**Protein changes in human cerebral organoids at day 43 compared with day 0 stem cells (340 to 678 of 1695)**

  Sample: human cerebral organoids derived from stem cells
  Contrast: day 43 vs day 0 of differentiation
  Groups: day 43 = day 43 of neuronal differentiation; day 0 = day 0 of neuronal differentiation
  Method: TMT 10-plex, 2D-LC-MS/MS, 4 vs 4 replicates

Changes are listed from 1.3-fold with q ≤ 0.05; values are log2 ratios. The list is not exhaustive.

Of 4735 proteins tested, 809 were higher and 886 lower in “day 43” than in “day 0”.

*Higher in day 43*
Gene	Log2 fold change	q
RAD23B	+0.9	0.0009
EPM2AIP1	+0.9	0.004
SRSF12	+0.9	0.003
DPCD	+0.9	0.01
CIRBP	+0.9	0.0004
CNPY4	+0.9	0.0003
GNAS	+0.9	0.003
AKR7A2	+0.9	0.0009
SEPTIN11	+0.9	0.0002
VCAN	+0.9	0.0003
RAB5A	+0.9	0.007
DMXL2	+0.9	0.03
MCRIP1	+0.9	0.01
CORO1C	+0.9	0.0002
STX1A	+0.9	0.02
PARK7	+0.9	0.0001
BCHE	+0.9	0.003
SNCG	+0.9	0.008
GPM6B	+0.9	0.0005
TTC28	+0.9	0.02
SRR	+0.9	0.02
DYNC1LI2	+0.9	0.0003
GBE1	+0.9	0.002
ANP32B	+0.9	0.0009
HMGB1/HMGB1P1	+0.9	0.0002
PGM2	+0.9	0.004
AASDHPPT	+0.9	0.0002
SUMO2/SUMO4	+0.9	0.002
DYNLT1	+0.9	0.008
ANP32A	+0.9	0.0006
ARHGDIA	+0.9	0.0001
PFDN2	+0.9	0.0004
CAND1	+0.9	0.0001
EBF1/EBF2	+0.9	0.0006
DCXR	+0.9	0.0006
EN2/EN1	+0.9	0.03
MSL3/MSL3B	+0.9	0.006
ENSA	+0.9	0.004
TUBB2A	+0.9	0.0002
RUNDC3A	+0.9	0.008
CRBN	+0.9	0.03
DYNLL2	+0.9	0.0008
PTGR1	+0.9	0.002
CRYZL1	+0.9	0.002
CACHD1	+0.8	0.03
MEST	+0.8	0.0003
ROBO2	+0.8	0.02
PTGR3	+0.8	0.003
CFL2	+0.8	0.0009
POU3F3	+0.8	0.02
PPP1R12C	+0.8	0.02
SARM1	+0.8	0.0003
IGLON5	+0.8	0.01
ACTR1B	+0.8	0.003
SMPD3	+0.8	0.04
FSCN1	+0.8	0.0001
PRMT2	+0.8	0.01
SEPTIN7	+0.8	0.0007
CDH2	+0.8	0.0007
TMTC2	+0.8	0.03
MSI1	+0.8	0.0007
GDAP1	+0.8	0.0008
CLVS2/CLVS1	+0.8	0.01
EPB41L3	+0.8	0.0005
RGMA	+0.8	0.009
ACTR1A	+0.8	0.0004
NECAB2	+0.8	0.004
CPE	+0.8	0.01
STMN4	+0.8	0.03
DCLK2	+0.8	0.001
PLXNA2	+0.8	0.002
RAB3C	+0.8	0.005
PAFAH1B3	+0.8	0.0006
RIT1	+0.8	0.05
GPCPD1	+0.8	0.04
BTF3L4	+0.8	0.02
AAMDC	+0.8	0.03
CLGN	+0.8	0.0009
TTC38	+0.8	0.001
CNTNAP2	+0.8	0.01
KIF5C	+0.8	0.0006
JPT2	+0.8	0.003
ALDOC	+0.8	0.0008
SRGAP3	+0.8	0.002
IRF2BP2	+0.8	0.03
SEPTIN2	+0.8	0.0002
CA2	+0.8	0.005
CAMK2D	+0.8	0.0008
AGRN	+0.8	0.0005
SLC41A3/SLC41A1/SLC41A2	+0.8	0.02
PRTFDC1	+0.8	0.01
SCCPDH	+0.8	0.0005
AK1	+0.8	0.0008
CXADR	+0.8	0.0004
NRAP	+0.8	0.0006
SBF1	+0.8	0.0009
AMPH	+0.8	0.003
RAD23A	+0.8	0.005
AKR1C1/AKR1C3	+0.8	0.004
UBA1	+0.8	0.0003
DPYSL2	+0.8	0.01
RANBP6	+0.8	0.002
TUBB4B	+0.8	0.0005
LRRC20	+0.8	0.03
KLC1	+0.8	0.0003
LNPK	+0.8	0.0005
GNG2	+0.8	0.01
PRKACB	+0.8	0.002
FDPS	+0.8	0.002
GNAI1	+0.8	0.004
ATP1B1	+0.8	0.0003
EPHX2	+0.8	0.002
PEA15	+0.8	0.001
ANO8	+0.8	0.03
GSTM3	+0.8	0.0006
STX7	+0.8	0.004
HDAC6	+0.8	0.004
DPYSL3	+0.8	0.0005
MAP1B	+0.8	0.005
PGK1	+0.8	0.0004
TPBG	+0.8	0.001
TRIM36	+0.8	0.004
UXT	+0.8	0.04
TMX4	+0.8	0.001
SLC25A20	+0.8	0.001
DIP2C	+0.8	0.004
FBLN1	+0.8	0.02
TENM2	+0.8	0.004
PLXNB2	+0.8	0.0003
HSPA4L	+0.8	0.003
H2BC21/H2BC11/H2BC3/…	+0.8	0.0005
PREX1	+0.8	0.003
HAUS5	+0.8	0.05
STX1B	+0.8	0.003
TWF1	+0.8	0.001
DCTN1	+0.8	0.0008
WNT8B	+0.8	0.02
TMED4	+0.7	0.0007
CAPN2	+0.7	0.003
WLS	+0.7	0.03
PFDN1	+0.7	0.004
RAB33A	+0.7	0.02
CAB39	+0.7	0.0005
GSK3A	+0.7	0.0009
PODXL2	+0.7	0.02
PITPNM1	+0.7	0.01
CORO1A	+0.7	0.007
RFX3/RFX2	+0.7	0.01
DNAJC9	+0.7	0.002
H2AX	+0.7	0.0006
UBTD2/UBTD1	+0.7	0.05
RFK	+0.7	0.004
NEFL	+0.7	0.001
NFASC	+0.7	0.007
POU3F2	+0.7	0.001
SMARCD3	+0.7	0.01
CELF4	+0.7	0.004
RILPL1	+0.7	0.02
PAFAH1B1	+0.7	0.0003
HTRA1	+0.7	0.0009
EEF1A2	+0.7	0.002
AMPD2	+0.7	0.002
DYNLRB1	+0.7	0.004
NDRG4	+0.7	0.001
HDGFL3	+0.7	0.01
ITFG1	+0.7	0.001
PKD1	+0.7	0.004
WASF1	+0.7	0.01
GFOD2	+0.7	0.009
CD81	+0.7	0.01

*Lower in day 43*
Gene	Log2 fold change	q
COX7A2	-1.0	0.0002
RALGAPA1	-1.0	0.002
DNAJC2	-1.0	0.001
NOL6	-1.0	0.0005
P3H4	-1.0	0.02
WDR36	-1.0	0.0003
SCAMP2	-1.0	0.02
CLUH	-1.0	0.001
RSL1D1	-1.0	0.0003
COX6C	-1.0	0.0004
TBL3	-1.0	0.0009
MCM3	-1.0	0.0003
SURF6	-1.0	0.009
H1-1	-1.0	0.009
VASP	-1.0	0.002
NGDN	-1.0	0.002
STOM	-1.0	0.003
PCDH1	-1.0	0.02
RAB3B	-1.0	0.005
WDR46	-1.0	0.01
TMEM165	-1.0	0.003
MT-CO2	-1.0	0.0001
CKMT1A	-1.0	0.0001
FASTKD2	-1.0	0.01
ABT1	-1.0	0.02
KIF11	-1.0	0.004
NIP7	-1.0	0.009
MRPS9	-1.0	0.0002
ATP6V0A2	-1.0	0.003
UTP6	-1.0	0.02
IMP4	-1.0	0.0008
COX4I1	-1.0	0.0003
EPPK1	-0.9	0.002
WDR12	-0.9	0.003
DDX18	-0.9	0.0002
PLS3	-0.9	0.001
MCU	-0.9	0.001
BRIX1	-0.9	0.0003
COA7	-0.9	0.0008
FASTKD5	-0.9	0.001
COX5B	-0.9	0.0001
SLC5A6	-0.9	0.005
RRP12	-0.9	0.0005
NOC2L	-0.9	0.001
YTHDC2	-0.9	0.006
PPT1	-0.9	0.0004
LSG1	-0.9	0.0005
SUV39H1	-0.9	0.01
PDLIM7	-0.9	0.02
CYCS	-0.9	0.0007
PNPT1	-0.9	0.0003
TBRG4	-0.9	0.0002
CBS	-0.9	0.008
GOT2	-0.9	0.0002
ERBB2	-0.9	0.002
FLNB	-0.9	0.001
SLC7A1	-0.9	0.007
CDCA8	-0.9	0.01
DDX56	-0.9	0.0006
MRPS33	-0.9	0.0003
GOLM1	-0.9	0.0009
MYO1C	-0.9	0.004
LRP8	-0.9	0.04
PUS7	-0.9	0.008
IGF2BP3	-0.9	0.0002
C1QBP	-0.9	0.0002
RPS6KA1	-0.9	0.01
YARS2	-0.9	0.001
MRPS35	-0.9	0.01
PRORP	-0.9	0.04
MRPS23	-0.9	0.0004
TJP1	-0.9	0.0006
GLS	-0.9	0.006
LPCAT1	-0.9	0.0002
NDUFA4	-0.9	0.0002
TOE1	-0.9	0.03
HNRNPF	-0.9	0.0008
CLPX	-0.9	0.004
MPHOSPH10	-0.9	0.008
TIMM13	-0.9	0.001
TXNDC5	-0.9	0.0002
AURKB	-0.9	0.03
DDX47	-0.9	0.0003
EIF1AX/EIF1AY	-0.9	0.0002
MRPS28	-0.9	0.007
DNAJB12	-0.9	0.03
PIP4K2C	-0.9	0.003
SCO1	-0.9	0.001
HACL1	-0.9	0.002
TRIM56	-0.9	0.003
RPS23	-0.9	0.0003
ALDH1B1	-0.9	0.0003
NPM1	-0.8	0.0002
RPL7L1	-0.8	0.002
TMTC3	-0.8	0.005
FLVCR1	-0.8	0.004
DDX54	-0.8	0.003
MCM5	-0.8	0.0004
TFB1M	-0.8	0.0007
RPL37A	-0.8	0.001
PCYT1B	-0.8	0.05
HCCS	-0.8	0.01
BOP1	-0.8	0.002
CDK1	-0.8	0.0006
ITPK1	-0.8	0.002
BSG	-0.8	0.0002
DHCR24	-0.8	0.0005
ESYT1	-0.8	0.0005
NSA2	-0.8	0.002
MTHFD1	-0.8	0.0007
MIEF1	-0.8	0.0008
IMP3	-0.8	0.004
WDR74	-0.8	0.003
MRPS17	-0.8	0.0003
UTP15	-0.8	0.01
GTPBP4	-0.8	0.0004
TOP2A	-0.8	0.0005
ZNF121	-0.8	0.03
NVL	-0.8	0.03
MRPL28	-0.8	0.0002
NASP	-0.8	0.002
RPL8	-0.8	0.002
CSDE1	-0.8	0.0004
MCM7	-0.8	0.0003
ALG1	-0.8	0.0005
PDXDC1	-0.8	0.0004
MRPL53	-0.8	0.006
NEU1	-0.8	0.01
MYH9	-0.8	0.002
SEH1L	-0.8	0.0003
SPATS2L	-0.8	0.03
RPL7A	-0.8	0.008
RPL38	-0.8	0.0003
MRPL11	-0.8	0.0004
RPL23	-0.8	0.0003
GPT2	-0.8	0.001
MRPS30	-0.8	0.002
EBNA1BP2	-0.8	0.0005
CHMP2B	-0.8	0.008
REXO4	-0.8	0.001
NOL7	-0.8	0.003
PALS2	-0.8	0.0007
DNTTIP2	-0.8	0.002
ORC3	-0.8	0.001
G3BP1	-0.8	0.0009
TMX2	-0.8	0.001
MEMO1	-0.8	0.04
BCAT2	-0.8	0.002
CHEK2	-0.8	0.004
DDX49	-0.8	0.02
MRPL3	-0.8	0.0003
MCCC2	-0.8	0.0006
RPL29	-0.8	0.01
TXLNG	-0.8	0.001
MCM6	-0.8	0.0005
MRPS27	-0.8	0.0006
HOOK2	-0.8	0.008
CHCHD1	-0.8	0.03
FTL	-0.8	0.02
MYH14	-0.8	0.001
RPL27	-0.8	0.02
HM13	-0.8	0.0006
YBX3	-0.8	0.008
RPL24	-0.8	0.002
RPL23A	-0.8	0.0004
MRPL39	-0.8	0.0005
COX7A2L	-0.8	0.001
IAH1	-0.8	0.03
MRTO4	-0.8	0.0007